# XPO6 – Importin N-terminal domain-containing protein, Gallus gallus [A0A1D5PKA8]

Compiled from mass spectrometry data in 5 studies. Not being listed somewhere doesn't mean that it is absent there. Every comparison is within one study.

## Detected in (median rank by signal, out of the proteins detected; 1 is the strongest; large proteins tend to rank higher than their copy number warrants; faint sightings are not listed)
- DT40 cells  no. 760 of 4100 (1 study)
- bursa of Fabricius (Gallus gallus with Reticuloendotheliosis virus)  no. 3700 of 5600 (1 study)
- midbrain  no. 3800 of 5800 (1 study)
- chondrogenic micromass culture  no. 4000 of 5900 (1 study)

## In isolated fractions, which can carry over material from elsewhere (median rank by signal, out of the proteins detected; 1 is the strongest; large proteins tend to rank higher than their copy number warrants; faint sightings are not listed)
- DT40 cells, chromatin  no. 1300 of 5700 (1 study)

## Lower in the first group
- day 6 vs day 1 of chondrogenic culture — chondrogenic micromass cultures from chicken embryonic limb bud chondroprogenitor cells — 1.8× (n=3)

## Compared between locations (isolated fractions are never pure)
- migrasomes (collagen) vs cell body — Gallus gallus embryo cells — 1.4× higher (n=3)
- migrasomes (trypsin) vs cell body — Gallus gallus embryo cells — 1.4× higher (n=2)